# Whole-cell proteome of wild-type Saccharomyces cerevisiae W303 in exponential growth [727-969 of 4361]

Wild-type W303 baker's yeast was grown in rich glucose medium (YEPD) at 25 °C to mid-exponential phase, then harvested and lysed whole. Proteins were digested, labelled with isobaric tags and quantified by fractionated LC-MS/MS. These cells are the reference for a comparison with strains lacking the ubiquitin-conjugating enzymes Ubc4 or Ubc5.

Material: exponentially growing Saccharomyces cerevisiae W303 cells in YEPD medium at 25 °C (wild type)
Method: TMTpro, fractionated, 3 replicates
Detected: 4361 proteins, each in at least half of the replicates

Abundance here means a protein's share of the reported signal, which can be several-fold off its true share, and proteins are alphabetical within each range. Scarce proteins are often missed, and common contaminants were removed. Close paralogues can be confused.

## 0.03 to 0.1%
{"symbol": "ABF1", "name": "ARS-binding factor 1"}
{"symbol": "ABP140", "name": "tRNA(Thr) (cytosine(32)-N(3))-methyltransferase"}
{"symbol": "ACO2", "name": "Homocitrate dehydratase, mitochondrial"}
{"symbol": "ADH6", "name": "NADP-dependent alcohol dehydrogenase 6"}
{"symbol": "AIM41", "name": "Altered inheritance of mitochondria protein 41, mitochondrial"}
{"symbol": "APL6", "name": "AP-3 complex subunit beta"}
{"symbol": "ARE2", "name": "Sterol O-acyltransferase 2"}
{"symbol": "ARG7", "name": "Arginine biosynthesis bifunctional protein ArgJ, mitochondrial"}
{"symbol": "ARI1", "name": "NADPH-dependent aldehyde reductase ARI1"}
{"symbol": "ARP4", "name": "Actin-related protein 4"}
{"symbol": "ASK10", "name": "Activator of SKN7 protein 10"}
{"symbol": "ATP20", "name": "ATP synthase subunit g, mitochondrial"}
{"symbol": "ATP7", "name": "ATP synthase subunit d, mitochondrial"}
{"symbol": "BCY1", "name": "cAMP-dependent protein kinase regulatory subunit"}
{"symbol": "BRX1", "name": "Ribosome biogenesis protein BRX1"}
{"symbol": "BUD3", "name": "Bud site selection protein 3"}
{"symbol": "BZZ1", "name": "Protein BZZ1"}
{"symbol": "CAP1", "name": "F-actin-capping protein subunit alpha"}
{"symbol": "CCR4", "name": "CCR4-Not complex 3'-5'-exoribonuclease subunit Ccr4"}
{"symbol": "CCT6", "name": "T-complex protein 1 subunit zeta"}
{"symbol": "CDC33", "name": "Eukaryotic translation initiation factor 4E"}
{"symbol": "CHO2", "name": "Phosphatidylethanolamine N-methyltransferase"}
{"symbol": "CIR2", "name": "Probable electron transfer flavoprotein-ubiquinone oxidoreductase, mitochondrial"}
{"symbol": "CNS1", "name": "Hsp70/Hsp90 co-chaperone CNS1"}
{"symbol": "COQ5", "name": "2-methoxy-6-polyprenyl-1,4-benzoquinol methylase, mitochondrial"}
{"symbol": "COX5A", "name": "Cytochrome c oxidase subunit 5A, mitochondrial"}
{"symbol": "CPR3", "name": "Peptidyl-prolyl cis-trans isomerase C, mitochondrial"}
{"symbol": "CSR1", "name": "Phosphatidylinositol transfer protein CSR1"}
{"symbol": "CUB1", "name": "Cu(2+) suppressing and bleomycin sensitive protein 1"}
{"symbol": "CWH41", "name": "Mannosyl-oligosaccharide glucosidase"}
{"symbol": "CYC1", "name": "Cytochrome c isoform 1"}
{"symbol": "CYM1", "name": "Presequence protease, mitochondrial"}
{"symbol": "DEF1", "name": "RNA polymerase II degradation factor 1"}
{"symbol": "DHH1", "name": "ATP-dependent RNA helicase DHH1"}
{"symbol": "DPL1", "name": "Sphingosine-1-phosphate lyase"}
{"symbol": "DUN1", "name": "DNA damage response protein kinase DUN1"}
{"symbol": "DUS3", "name": "tRNA-dihydrouridine(47) synthase [NAD(P)(+)]"}
{"symbol": "EAP1", "name": "Protein EAP1"}
{"symbol": "ECM33", "name": "Cell wall protein ECM33"}
{"symbol": "ENA2", "name": "Sodium/potassium exporting P-type ATPase 2"}
{"symbol": "ENT1", "name": "Epsin-1"}
{"symbol": "ENT3", "name": "Epsin-3"}
{"symbol": "ERG26", "name": "Sterol-4-alpha-carboxylate 3-dehydrogenase ERG26, decarboxylating"}
{"symbol": "FMP27", "name": "Protein FMP27, mitochondrial"}
{"symbol": "FOL1", "name": "Folic acid synthesis protein FOL1"}
{"symbol": "FRE1", "name": "Ferric/cupric reductase transmembrane component 1"}
{"symbol": "GAS1", "name": "1,3-beta-glucanosyltransferase GAS1"}
{"symbol": "GCD10", "name": "tRNA (adenine(58)-N(1))-methyltransferase non-catalytic subunit TRM6"}
{"symbol": "GCS1", "name": "ADP-ribosylation factor GTPase-activating protein GCS1"}
{"symbol": "GIP3", "name": "GLC7-interacting protein 3"}
{"symbol": "GLN1", "name": "Glutamine synthetase"}
{"symbol": "GLO3", "name": "ADP-ribosylation factor GTPase-activating protein GLO3"}
{"symbol": "GNP1", "name": "High-affinity glutamine permease"}
{"symbol": "GRX2", "name": "Glutaredoxin-2"}
{"symbol": "GUK1", "name": "Guanylate kinase"}
{"symbol": "GUT2", "name": "Glycerol-3-phosphate dehydrogenase, mitochondrial"}
{"symbol": "HEM12", "name": "Uroporphyrinogen decarboxylase"}
{"symbol": "HEM15", "name": "Ferrochelatase, mitochondrial"}
{"symbol": "HIS1", "name": "ATP phosphoribosyltransferase"}
{"symbol": "HIS4", "name": "Histidine biosynthesis trifunctional protein"}
{"symbol": "HMG2", "name": "3-hydroxy-3-methylglutaryl-coenzyme A reductase 2"}
{"symbol": "HMO1", "name": "High mobility group protein 1"}
{"symbol": "HMT1", "name": "Protein arginine N-methyltransferase 1"}
{"symbol": "HNT1", "name": "Adenosine 5'-monophosphoramidase HNT1"}
{"symbol": "HRK1", "name": "Serine/threonine-protein kinase HRK1"}
{"symbol": "HSP10", "name": "10 kDa heat shock protein, mitochondrial"}
{"symbol": "HSP26", "name": "Heat shock protein 26"}
{"symbol": "HYR1", "name": "Glutathione peroxidase-like peroxiredoxin HYR1"}
{"symbol": "IDP2", "name": "Isocitrate dehydrogenase [NADP] cytoplasmic"}
{"symbol": "KAP95", "name": "Importin subunit beta-1"}
{"symbol": "LAP2", "name": "Leucine aminopeptidase 2"}
{"symbol": "LYS9", "name": "Saccharopine dehydrogenase [NADP(+), L-glutamate-forming]"}
{"symbol": "MBF1", "name": "Multiprotein-bridging factor 1"}
{"symbol": "MCM5", "name": "Minichromosome maintenance protein 5"}
{"symbol": "MCM6", "name": "DNA replication licensing factor MCM6"}
{"symbol": "MCX1", "name": "ATP-dependent clpX-like chaperone, mitochondrial"}
{"symbol": "MDJ1", "name": "DnaJ homolog 1, mitochondrial"}
{"symbol": "MET22", "name": "3'(2'),5'-bisphosphate nucleotidase"}
{"symbol": "MET7", "name": "Folylpolyglutamate synthase"}
{"symbol": "MGM1", "name": "Dynamin-like GTPase MGM1, mitochondrial"}
{"symbol": "MGM101", "name": "Mitochondrial genome maintenance protein MGM101"}
{"symbol": "MNN2", "name": "Alpha-1,2-mannosyltransferase MNN2"}
{"symbol": "MNN5", "name": "Alpha-1,2-mannosyltransferase MNN5"}
{"symbol": "MON2", "name": "Protein MON2"}
{"symbol": "MOT1", "name": "TATA-binding protein-associated factor MOT1"}
{"symbol": "MRP4", "name": "Small ribosomal subunit protein uS2m"}
{"symbol": "MRPL17", "name": "Large ribosomal subunit protein mL46"}
{"symbol": "MRPS28", "name": "Small ribosomal subunit protein uS15m"}
{"symbol": "MRT4", "name": "Ribosome assembly factor MRT4"}
{"symbol": "MSH6", "name": "DNA mismatch repair protein MSH6"}
{"symbol": "MSN5", "name": "Protein MSN5"}
{"symbol": "MTR3", "name": "Exosome complex component MTR3"}
{"symbol": "MYO1", "name": "Myosin-1"}
{"symbol": "MYO4", "name": "Myosin-4"}
{"symbol": "MYO5", "name": "Myosin-5"}
{"symbol": "NDI1", "name": "Rotenone-insensitive NADH-ubiquinone oxidoreductase, mitochondrial"}
{"symbol": "NFS1", "name": "Cysteine desulfurase, mitochondrial"}
{"symbol": "NMA1", "name": "Nicotinamide/nicotinic acid mononucleotide adenylyltransferase 1"}
{"symbol": "NMD5", "name": "Nonsense-mediated mRNA decay protein 5"}
{"symbol": "NOP14", "name": "Nucleolar complex protein 14"}
{"symbol": "NPL6", "name": "Chromatin structure-remodeling complex subunit RSC7"}
{"symbol": "NSA2", "name": "Ribosome biogenesis protein NSA2"}
{"symbol": "NTH1", "name": "Cytosolic neutral trehalase"}
{"symbol": "NUP120", "name": "Nucleoporin NUP120"}
{"symbol": "NUP145", "name": "Nucleoporin NUP145"}
{"symbol": "NUP188", "name": "Nucleoporin NUP188"}
{"symbol": "NVJ2", "name": "Nucleus-vacuole junction protein 2"}
{"symbol": "OMS1", "name": "Methyltransferase OMS1, mitochondrial"}
{"symbol": "OSH2", "name": "Oxysterol-binding protein homolog 2"}
{"symbol": "PAP1", "name": "Poly(A) polymerase"}
{"symbol": "PCS60", "name": "Oxalate--CoA ligase"}
{"symbol": "PCT1", "name": "Choline-phosphate cytidylyltransferase"}
{"symbol": "PDC6", "name": "Pyruvate decarboxylase isozyme 3"}
{"symbol": "PDR16", "name": "Phosphatidylinositol transfer protein PDR16"}
{"symbol": "PEP1", "name": "Vacuolar protein sorting/targeting protein VPS10"}
{"symbol": "PHB1", "name": "Prohibitin-1"}
{"symbol": "PHO81", "name": "Phosphate system positive regulatory protein PHO81"}
{"symbol": "PMT1", "name": "Dolichyl-phosphate-mannose--protein mannosyltransferase 1"}
{"symbol": "POL2", "name": "DNA polymerase epsilon catalytic subunit A"}
{"symbol": "PPT1", "name": "Serine/threonine-protein phosphatase T"}
{"symbol": "PPX1", "name": "Polyphosphatase"}
{"symbol": "PRD1", "name": "Saccharolysin"}
{"symbol": "PRE5", "name": "Proteasome subunit alpha type-6"}
{"symbol": "PRO2", "name": "Gamma-glutamyl phosphate reductase"}
{"symbol": "PRP43", "name": "Pre-mRNA-splicing factor ATP-dependent RNA helicase PRP43"}
{"symbol": "PUF3", "name": "mRNA-binding protein PUF3"}
{"symbol": "PUF4", "name": "Pumilio homology domain family member 4"}
{"symbol": "RAT1", "name": "5'-3' exoribonuclease 2"}
{"symbol": "REE1", "name": "Regulation of enolase protein 1"}
{"symbol": "RIB3", "name": "3,4-dihydroxy-2-butanone 4-phosphate synthase"}
{"symbol": "RKR1", "name": "E3 ubiquitin-protein ligase listerin"}
{"symbol": "ROK1", "name": "ATP-dependent RNA helicase ROK1"}
{"symbol": "RPC40", "name": "DNA-directed RNA polymerases I and III subunit RPAC1"}
{"symbol": "RPF2", "name": "Ribosome biogenesis protein RPF2"}
{"symbol": "RPL37B", "name": "Large ribosomal subunit protein eL37B"}
{"symbol": "RPL40A", "name": "Ubiquitin-ribosomal protein eL40A fusion protein"}
{"symbol": "RPL42A", "name": "Large ribosomal subunit protein eL42A"}
{"symbol": "RPL6B", "name": "Large ribosomal subunit protein eL6B"}
{"symbol": "RPN11", "name": "Ubiquitin carboxyl-terminal hydrolase RPN11"}
{"symbol": "RPN12", "name": "26S proteasome regulatory subunit RPN12"}
{"symbol": "RPN3", "name": "26S proteasome regulatory subunit RPN3"}
{"symbol": "RPN7", "name": "26S proteasome regulatory subunit RPN7"}
{"symbol": "RPP2B", "name": "Large ribosomal subunit protein P2B"}
{"symbol": "RPS21A", "name": "Small ribosomal subunit protein eS21A"}
{"symbol": "RPS26A", "name": "Small ribosomal subunit protein eS26A"}
{"symbol": "RPT3", "name": "26S proteasome regulatory subunit 6B homolog"}
{"symbol": "RSC4", "name": "Chromatin structure-remodeling complex subunit RSC4"}
{"symbol": "RSC58", "name": "Chromatin structure-remodeling complex protein RSC58"}
{"symbol": "RSC9", "name": "Chromatin structure-remodeling complex subunit RSC9"}
{"symbol": "RSR1", "name": "Ras-related protein RSR1"}
{"symbol": "RTF1", "name": "RNA polymerase-associated protein RTF1"}
{"symbol": "SCS2", "name": "Vesicle-associated membrane protein-associated protein SCS2"}
{"symbol": "SDA1", "name": "Protein SDA1"}
{"symbol": "SEG1", "name": "Eisosome protein SEG1"}
{"symbol": "SEN1", "name": "Helicase SEN1"}
{"symbol": "SFB3", "name": "SED5-binding protein 3"}
{"symbol": "SFM1", "name": "Protein arginine N-methyltransferase SFM1"}
{"symbol": "SHE10", "name": "Outer spore wall assembly protein SHE10"}
{"symbol": "SHP1", "name": "UBX domain-containing protein 1"}
{"symbol": "SLA2", "name": "Protein SLA2"}
{"symbol": "SLY1", "name": "Protein SLY1"}
{"symbol": "SMI1", "name": "Cell wall assembly regulator SMI1"}
{"symbol": "SMY1", "name": "Kinesin-related protein SMY1"}
{"symbol": "SNF2", "name": "Transcription regulatory protein SNF2"}
{"symbol": "SRM1", "name": "Guanine nucleotide exchange factor SRM1"}
{"symbol": "SRP101", "name": "Signal recognition particle receptor subunit alpha homolog"}
{"symbol": "SSQ1", "name": "Iron-sulfur cluster biogenesis chaperone, mitochondrial"}
{"symbol": "STE24", "name": "CAAX prenyl protease 1"}
{"symbol": "SVF1", "name": "Ceramide-binding protein SVF1"}
{"symbol": "SWI3", "name": "SWI/SNF complex subunit SWI3"}
{"symbol": "SYH1", "name": "SMY2 homolog 2"}
{"symbol": "SYP1", "name": "Suppressor of yeast profilin deletion"}
{"symbol": "TAF12", "name": "SAGA complex/transcription factor TFIID complex subunit TAF12"}
{"symbol": "TAF14", "name": "Transcription initiation factor TFIID subunit 14"}
{"symbol": "TAF5", "name": "SAGA complex/transcription factor TFIID complex subunit TAF5"}
{"symbol": "TED1", "name": "Protein TED1"}
{"symbol": "TFG2", "name": "Transcription initiation factor IIF subunit beta"}
{"symbol": "TSR4", "name": "20S rRNA accumulation protein 4"}
{"symbol": "TUB2", "name": "Tubulin beta chain"}
{"symbol": "TUB3", "name": "Tubulin alpha-3 chain"}
{"symbol": "URA8", "name": "CTP synthase 2"}
{"symbol": "UTP11", "name": "U3 small nucleolar RNA-associated protein 11"}
{"symbol": "UTP21", "name": "U3 small nucleolar RNA-associated protein 21"}
{"symbol": "VAC8", "name": "Vacuolar protein 8"}
{"symbol": "VMA7", "name": "V-type proton ATPase subunit F"}
{"symbol": "WBP1", "name": "Dolichyl-diphosphooligosaccharide--protein glycosyltransferase subunit WBP1"}
{"symbol": "YBR056W", "name": "Uncharacterized glycosyl hydrolase YBR056W"}
{"symbol": "YME2", "name": "Mitochondrial escape protein 2"}
{"symbol": "YMR226C", "name": "NADP-dependent 3-hydroxy acid dehydrogenase"}
{"symbol": "YMR315W", "name": "Uncharacterized protein YMR315W"}
{"symbol": "YNR021W", "name": "UPF0674 endoplasmic reticulum membrane protein YNR021W"}
{"symbol": "YOL057W", "name": "Probable dipeptidyl peptidase 3"}
{"symbol": "YPT32", "name": "GTP-binding protein YPT32/YPT11"}
{"symbol": "YTA12", "name": "Mitochondrial inner membrane m-AAA protease component YTA12"}
{"symbol": "YTM1", "name": "Ribosome biogenesis protein YTM1"}

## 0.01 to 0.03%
{"symbol": "ARP2", "description": "Actin-related protein 2"}
{"symbol": "AYR1", "description": "NADPH-dependent 1-acyldihydroxyacetone phosphate reductase"}
{"symbol": "BAT2", "description": "Branched-chain-amino-acid aminotransferase, cytosolic"}
{"symbol": "COX13", "description": "Cytochrome c oxidase subunit 13, mitochondrial"}
{"symbol": "CRP1", "description": "Cruciform DNA-recognizing protein 1"}
{"symbol": "CUE5", "description": "Ubiquitin-binding protein CUE5"}
{"symbol": "DID2", "description": "Vacuolar protein-sorting-associated protein 46"}
{"symbol": "EGD1", "description": "Nascent polypeptide-associated complex subunit beta-1"}
{"symbol": "END3", "description": "Actin cytoskeleton-regulatory complex protein END3"}
{"symbol": "ERG4", "description": "Delta(24(24(1)))-sterol reductase ERG4"}
{"symbol": "FRA1", "description": "Putative Xaa-Pro aminopeptidase FRA1"}
{"symbol": "HEM13", "description": "Oxygen-dependent coproporphyrinogen-III oxidase"}
{"symbol": "HTA2", "description": "Histone H2A.2"}
{"symbol": "ISD11", "description": "Protein ISD11"}
{"symbol": "KGD2", "description": "Dihydrolipoyllysine-residue succinyltransferase component of 2-oxoglutarate dehydrogenase complex, mitochondrial"}
{"symbol": "LAA1", "description": "AP-1 accessory protein LAA1"}
{"symbol": "LAP3", "description": "Cysteine proteinase 1, mitochondrial"}
{"symbol": "LCB2", "description": "Serine palmitoyltransferase 2"}
{"symbol": "LHP1", "description": "La protein homolog"}
{"symbol": "MAP1", "description": "Methionine aminopeptidase 1"}
{"symbol": "MAS2", "description": "Mitochondrial-processing peptidase subunit alpha"}
{"symbol": "MET18", "description": "DNA repair/transcription protein MET18/MMS19"}
{"symbol": "MSH2", "description": "DNA mismatch repair protein MSH2"}
{"symbol": "PDB1", "description": "Pyruvate dehydrogenase E1 component subunit beta, mitochondrial"}
{"symbol": "PDR12", "description": "ATP-dependent permease PDR12"}
{"symbol": "PDS5", "description": "Sister chromatid cohesion protein PDS5"}
{"symbol": "PHO86", "description": "Inorganic phosphate transporter PHO86"}
{"symbol": "PUS4", "description": "tRNA pseudouridine synthase 4"}
{"symbol": "RFC1", "description": "Replication factor C subunit 1"}
{"symbol": "RPE1", "description": "Ribulose-phosphate 3-epimerase"}
{"symbol": "RPS30A", "description": "Small ribosomal subunit protein eS30A"}
{"symbol": "RRP45", "description": "Exosome complex component RRP45"}
{"symbol": "RRP6", "description": "Exosome complex exonuclease RRP6"}
{"symbol": "RSN1", "description": "Uncharacterized protein RSN1"}
{"symbol": "SGV1", "description": "Serine/threonine-protein kinase BUR1"}
{"symbol": "SNU114", "description": "Pre-mRNA-splicing factor SNU114"}
{"symbol": "SOL3", "description": "6-phosphogluconolactonase 3"}
{"symbol": "SPT15", "description": "TATA-box-binding protein"}
{"symbol": "SSH1", "description": "Sec sixty-one protein homolog"}
{"symbol": "STU2", "description": "Protein STU2"}
{"symbol": "THR1", "description": "Homoserine kinase"}
{"symbol": "TIF11", "description": "Eukaryotic translation initiation factor 1A"}
{"symbol": "TIM11", "description": "ATP synthase subunit e, mitochondrial"}
{"symbol": "TMA64", "description": "Translation machinery-associated protein 64"}
{"symbol": "UTP25", "description": "U3 small nucleolar RNA-associated protein 25"}
{"symbol": "YLR287C", "description": "Uncharacterized protein YLR287C"}
{"symbol": "YLR413W", "description": "Cell membrane protein YLR413W"}
{"symbol": "YMR099C", "description": "Glucose-6-phosphate 1-epimerase"}